## rpsS Small ribosomal subunit protein uS19, Yersinia pestis

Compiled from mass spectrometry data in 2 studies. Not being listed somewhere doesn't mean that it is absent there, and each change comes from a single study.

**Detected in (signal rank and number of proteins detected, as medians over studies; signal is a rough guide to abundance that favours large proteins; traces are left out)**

* flea proventriculus (Yersinia pestis with Xenopsylla cheopis)  #220 of 1300 (1 study)
* cultured cells  #390 of 1600 (1 study)

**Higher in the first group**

* hdfR deletion vs wild type, grown at 37 °C — Yersinia pestis KIM10+ grown in LB broth at 37 °C to mid-exponential phase — 1.7× (n=5)